Small molecules in an ethanol extract of a bell pepper stuffing

The filling of a stuffed bell pepper dish was extracted in ethanol and analysed by reversed-phase liquid chromatography with tandem mass spectrometry in positive ion mode. Identifications rest on matching fragment spectra to libraries and capture only part of the mixture.

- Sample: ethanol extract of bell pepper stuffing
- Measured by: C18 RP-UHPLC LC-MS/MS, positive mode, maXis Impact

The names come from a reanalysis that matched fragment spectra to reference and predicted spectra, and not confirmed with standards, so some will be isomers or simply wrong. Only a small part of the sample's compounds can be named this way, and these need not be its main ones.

- Feruloyltyramine
- N-Feruloyl-3-methoxytyramine
- Pipernonaline
- Piperolein B
- Piperylin
- pyroGlu-Pro
- Sinapine
- Tetrahydroharman-3-carboxylic acid
- Tryptophan
- Tyrosine

Several black pepper alkaloids (pipernonaline, piperolein B, piperylin) indicate seasoning. Feruloyltyramine and N-feruloyl-3-methoxytyramine are plant phenolic amides. Tetrahydroharman-3-carboxylic acid is a tryptophan-derived compound that forms in processed and cooked foods.